# C7A10.170, At4g37190, Arabidopsis thaliana

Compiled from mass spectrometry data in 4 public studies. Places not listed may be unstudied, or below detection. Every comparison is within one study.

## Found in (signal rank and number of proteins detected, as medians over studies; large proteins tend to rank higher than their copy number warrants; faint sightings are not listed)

  whole plant [rank 3000 of 10000 (1 study)]
  seedling [rank 3800 of 6800 (1 study)]

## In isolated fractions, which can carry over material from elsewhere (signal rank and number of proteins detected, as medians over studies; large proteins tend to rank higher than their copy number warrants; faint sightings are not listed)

  cell suspension culture, soluble fraction [rank 790 of 6000 (1 study)]

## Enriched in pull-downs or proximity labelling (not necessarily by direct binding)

  anti-GFP pull-downs from leaves of adult Arabidopsis thaliana plants inoculated with Pseudomonas syringae pv. tomato DC3000 hrcC-; YFP-RH3 pull-down vs untransformed control, Pst DC3000 hrcC- inoculated: quantified only in RH3 hrcC- (n=3)